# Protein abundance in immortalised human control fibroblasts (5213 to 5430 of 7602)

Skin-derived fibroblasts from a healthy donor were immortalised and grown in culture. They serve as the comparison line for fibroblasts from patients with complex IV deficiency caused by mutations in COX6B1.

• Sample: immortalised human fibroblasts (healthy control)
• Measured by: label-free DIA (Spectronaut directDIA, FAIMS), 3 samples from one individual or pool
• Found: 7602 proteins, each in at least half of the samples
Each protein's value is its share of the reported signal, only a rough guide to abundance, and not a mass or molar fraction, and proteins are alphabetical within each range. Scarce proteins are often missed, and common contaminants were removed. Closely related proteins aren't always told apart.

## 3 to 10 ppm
• ABHD13 – Protein ABHD13
• ADA – Adenosine deaminase
• ADAMTS1 – A disintegrin and metalloproteinase with thrombospondin motifs 1
• AGFG2 – Arf-GAP domain and FG repeat-containing protein 2
• AKR1C3 – Aldo-keto reductase family 1 member C3
• ALDH1A2 – Retinal dehydrogenase 2
• AMDHD2 – N-acetylglucosamine-6-phosphate deacetylase
• ANKRD28 – Serine/threonine-protein phosphatase 6 regulatory ankyrin repeat subunit A
• ANKRD52 – Serine/threonine-protein phosphatase 6 regulatory ankyrin repeat subunit C
• AP4M1 – AP-4 complex subunit mu-1
• ARHGAP11A – Rho GTPase-activating protein 11A
• ARHGAP21 – Rho GTPase-activating protein 21
• ARIH2 – E3 ubiquitin-protein ligase ARIH2
• ATF7IP – Activating transcription factor 7-interacting protein 1
• ATG2A – Autophagy-related protein 2 homolog A
• ATG2B – Autophagy-related protein 2 homolog B
• ATXN3 – Ataxin-3
• AUH – Methylglutaconyl-CoA hydratase, mitochondrial
• BANP – Protein BANP
• BNC1 – Zinc finger protein basonuclin-1
• CASP1 – Caspase-1
• CBX4 – E3 SUMO-protein ligase CBX4
• CCDC25 – Coiled-coil domain-containing protein 25
• CDA – Cytidine deaminase
• CENPL – Centromere protein L
• CEP131 – Centrosomal protein of 131 kDa
• CEP44 – Centrosomal protein of 44 kDa
• CERS5 – Ceramide synthase 5
• CETN3 – Centrin-3
• CHMP4A – Charged multivesicular body protein 4a
• CHMP5 – Charged multivesicular body protein 5
• CLIP2 – CAP-Gly domain-containing linker protein 2
• COG1 – Conserved oligomeric Golgi complex subunit 1
• COG2 – Conserved oligomeric Golgi complex subunit 2
• COMMD5 – COMM domain-containing protein 5
• COQ10B – Coenzyme Q-binding protein COQ10 homolog B, mitochondrial
• COX11 – Cytochrome c oxidase assembly protein COX11, mitochondrial
• CPNE2 – Copine-2
• CSGALNACT2 – Chondroitin sulfate N-acetylgalactosaminyltransferase 2
• CTNNAL1 – Alpha-catulin
• CYTH3 – Cytohesin-3
• DEFA1/DEFA3 – Neutrophil defensin 1
• DIPK1A – Divergent protein kinase domain 1A
• DKK1 – Dickkopf-related protein 1
• DMXL1 – DmX-like protein 1
• DPAGT1 – UDP-N-acetylglucosamine--dolichyl-phosphate N-acetylglucosaminephosphotransferase
• EIF1AD – Probable RNA-binding protein EIF1AD
• EIPR1 – EARP and GARP complex-interacting protein 1
• ELL2 – RNA polymerase II elongation factor ELL2
• EML1 – Echinoderm microtubule-associated protein-like 1
• EPB41 – Protein 4.1
• EPC2 – Enhancer of polycomb homolog 2
• FAM241A – Uncharacterized protein FAM241A
• FAM3A – Protein FAM3A
• FBXO17 – F-box only protein 17
• FRMD8 – FERM domain-containing protein 8
• FST – Follistatin
• FTSJ1 – tRNA (cytidine(32)/guanosine(34)-2'-O)-methyltransferase
• GCC1 – GRIP and coiled-coil domain-containing protein 1
• GCNT1 – Beta-1,3-galactosyl-O-glycosyl-glycoprotein beta-1,6-N-acetylglucosaminyltransferase
• GEMIN6 – Gem-associated protein 6
• GGA1 – ADP-ribosylation factor-binding protein GGA1
• GGPS1 – Geranylgeranyl pyrophosphate synthase
• GIT1 – ARF GTPase-activating protein GIT1
• GPR176 – G-protein coupled receptor 176
• GPRIN1 – G protein-regulated inducer of neurite outgrowth 1
• GPX4 – Phospholipid hydroperoxide glutathione peroxidase GPX4
• GRK6 – G protein-coupled receptor kinase 6
• GSTM1 – Glutathione S-transferase Mu 1
• HDHD2 – Haloacid dehalogenase-like hydrolase domain-containing protein 2
• HECTD3 – E3 ubiquitin-protein ligase HECTD3
• HERC5 – E3 ISG15--protein ligase HERC5
• HINT3 – Adenosine 5'-monophosphoramidase HINT3
• HPS6 – BLOC-2 complex member HPS6
• HSBP1 – Heat shock factor-binding protein 1
• HUS1 – Checkpoint protein HUS1
• ICMT – Protein-S-isoprenylcysteine O-methyltransferase
• INPP1 – Inositol polyphosphate 1-phosphatase
• KANSL1 – KAT8 regulatory NSL complex subunit 1
• KANSL3 – KAT8 regulatory NSL complex subunit 3
• KCTD21 – BTB/POZ domain-containing protein KCTD21
• KDM2B – Lysine-specific demethylase 2B
• KDM5D – Lysine-specific demethylase 5D
• KTI12 – Protein KTI12 homolog
• LIG4 – DNA ligase 4
• LIMD1 – LIM domain-containing protein 1
• LIX1L – LIX1-like protein
• LMBRD2 – G-protein coupled receptor-associated protein LMBRD2
• LPCAT4 – Lysophospholipid acyltransferase LPCAT4
• LRP8 – Low-density lipoprotein receptor-related protein 8
• LRSAM1 – E3 ubiquitin-protein ligase LRSAM1
• MACROH2A2 – Core histone macro-H2A.2
• MAD2L1BP – MAD2L1-binding protein
• MAN2A2 – Alpha-mannosidase 2x
• MAPK7 – Mitogen-activated protein kinase 7
• MAZ – Myc-associated zinc finger protein
• MED10 – Mediator of RNA polymerase II transcription subunit 10
• MED7 – Mediator of RNA polymerase II transcription subunit 7
• MEF2D – Myocyte-specific enhancer factor 2D
• METTL15 – 12S rRNA N(4)-cytidine methyltransferase METTL15
• METTL5 – rRNA N(6)-adenosine-methyltransferase METTL5
• MOSPD1 – Motile sperm domain-containing protein 1
• MTARC2 – Mitochondrial amidoxime reducing component 2
• NAA30 – N-alpha-acetyltransferase 30
• NFASC – Neurofascin
• NFRKB – Nuclear factor related to kappa-B-binding protein
• NOMO1 – BOS complex subunit NOMO1
• NUDT4 – Diphosphoinositol polyphosphate phosphohydrolase 2
• OTULIN – Ubiquitin thioesterase otulin
• PAK1 – Serine/threonine-protein kinase PAK 1
• PCGF6 – Polycomb group RING finger protein 6
• PDCD4 – Programmed cell death protein 4
• PDSS1 – All trans-polyprenyl-diphosphate synthase PDSS1
• PDZD11 – PDZ domain-containing protein 11
• PDZD8 – PDZ domain-containing protein 8
• PFKFB3 – 6-phosphofructo-2-kinase/fructose-2,6-bisphosphatase 3
• PHC3 – Polyhomeotic-like protein 3
• PHLDA1 – Pleckstrin homology-like domain family A member 1
• PLD2 – Phospholipase D2
• POLG2 – DNA polymerase subunit gamma-2
• PPIP5K2 – Inositol hexakisphosphate and diphosphoinositol-pentakisphosphate kinase 2
• PPP1R21 – Protein phosphatase 1 regulatory subunit 21
• PRPSAP1 – Phosphoribosyl pyrophosphate synthase-associated protein 1
• PSMG3 – Proteasome assembly chaperone 3
• PTPRJ – Receptor-type tyrosine-protein phosphatase eta
• RAB30 – Ras-related protein Rab-30
• RABGGTA – Geranylgeranyl transferase type-2 subunit alpha
• RAD51AP1 – RAD51-associated protein 1
• RECQL5 – ATP-dependent DNA helicase Q5
• RGPD5 – RANBP2-like and GRIP domain-containing protein 5/6
• RHBDD3 – Rhomboid domain-containing protein 3
• RHBDF1 – Inactive rhomboid protein 1
• RILPL1 – RILP-like protein 1
• RIN1 – Ras and Rab interactor 1
• RMI1 – RecQ-mediated genome instability protein 1
• RNASEH1 – Ribonuclease H1
• RPL26L1 – Ribosomal protein uL24-like
• RPUSD4 – Pseudouridylate synthase RPUSD4, mitochondrial
• RSBN1 – Lysine-specific demethylase 9
• RSPRY1 – RING finger and SPRY domain-containing protein 1
• SATB2 – DNA-binding protein SATB2
• SDC1 – Syndecan-1
• SERPINB1 – Leukocyte elastase inhibitor
• SGCE – Epsilon-sarcoglycan
• SIRT1 – NAD-dependent protein deacetylase sirtuin-1
• SIRT3 – NAD-dependent protein deacetylase sirtuin-3, mitochondrial
• SKA1 – SKA complex subunit 1
• SLC15A4 – Solute carrier family 15 member 4
• SLC16A7 – Monocarboxylate transporter 2
• SLC2A6 – Solute carrier family 2, facilitated glucose transporter member 6
• SLC67A1 – Solute carrier family 67 member A1
• SLC7A11 – Cystine/glutamate transporter
• SMARCAL1 – SWI/SNF-related matrix-associated actin-dependent regulator of chromatin subfamily A-like protein 1
• SMG5 – Nonsense-mediated mRNA decay factor SMG5
• SMG6 – Telomerase-binding protein EST1A
• SNRNP48 – U11/U12 small nuclear ribonucleoprotein 48 kDa protein
• SNX14 – Sorting nexin-14
• SNX19 – Sorting nexin-19
• SNX30 – Sorting nexin-30
• SORD – Sorbitol dehydrogenase
• SPAG1 – Sperm-associated antigen 1
• SPAG7 – Sperm-associated antigen 7
• SPPL2B – Signal peptide peptidase-like 2B
• SREK1 – Splicing regulatory glutamine/lysine-rich protein 1
• STOML1 – Stomatin-like protein 1
• SUPT20H – Transcription factor SPT20 homolog
• TADA1 – Transcriptional adapter 1
• TADA3 – Transcriptional adapter 3
• TAX1BP1 – Tax1-binding protein 1
• TBC1D17 – TBC1 domain family member 17
• TBPL1 – TATA box-binding protein-like 1
• TDRD7 – Tudor domain-containing protein 7
• TEFM – Transcription elongation factor, mitochondrial
• TGFB2 – Transforming growth factor beta-2 proprotein
• TIMM22 – Mitochondrial import inner membrane translocase subunit Tim22
• TLCD3A – TLC domain-containing protein 3A
• TMED3 – Transmembrane emp24 domain-containing protein 3
• TMEM101 – Transmembrane protein 101
• TMEM47 – Transmembrane protein 47
• TMEM63B – Mechanosensitive cation channel TMEM63B
• TNFAIP2 – Tumor necrosis factor alpha-induced protein 2
• TNRC6A – Trinucleotide repeat-containing gene 6A protein
• TOP3B – DNA topoisomerase 3-beta-1
• TP53I11 – Tumor protein p53-inducible protein 11
• TRAPPC8 – Trafficking protein particle complex subunit 8
• TRIM38 – E3 ubiquitin-protein ligase TRIM38
• TRIT1 – tRNA dimethylallyltransferase
• TRNAU1AP – tRNA selenocysteine 1-associated protein 1
• TRUB2 – Pseudouridylate synthase TRUB2, mitochondrial
• TSPAN13 – Tetraspanin-13
• TTC13 – Tetratricopeptide repeat protein 13
• TTC7A – Tetratricopeptide repeat protein 7A
• TTI2 – TELO2-interacting protein 2
• TTL – Tubulin--tyrosine ligase
• TXNDC15 – Thioredoxin domain-containing protein 15
• UBP1 – Upstream-binding protein 1
• UIMC1 – BRCA1-A complex subunit RAP80
• URI1 – Unconventional prefoldin RPB5 interactor 1
• USP19 – Ubiquitin carboxyl-terminal hydrolase 19
• USP32 – Ubiquitin carboxyl-terminal hydrolase 32
• USP34 – Ubiquitin carboxyl-terminal hydrolase 34
• UTP23 – rRNA-processing protein UTP23 homolog
• VCPIP1 – Deubiquitinating protein VCPIP1
• VPS33B – Vacuolar protein sorting-associated protein 33B
• VPS37C – Vacuolar protein sorting-associated protein 37C
• WDR20 – WD repeat-containing protein 20
• WDR4 – tRNA (guanine-N(7)-)-methyltransferase non-catalytic subunit WDR4
• WDR89 – WD repeat-containing protein 89
• WRN – Bifunctional 3'-5' exonuclease/ATP-dependent helicase WRN
• WWTR1 – WW domain-containing transcription regulator protein 1
• ZCCHC3 – Zinc finger CCHC domain-containing protein 3
• ZDHHC5 – Palmitoyltransferase ZDHHC5
• ZFYVE1 – Zinc finger FYVE domain-containing protein 1
• ZMIZ1 – Zinc finger MIZ domain-containing protein 1
• ZMYM1 – Zinc finger MYM-type protein 1
• ZNF622 – Cytoplasmic 60S subunit biogenesis factor ZNF622
• ZNF687 – Zinc finger protein 687
• ZNF888 – Zinc finger protein 888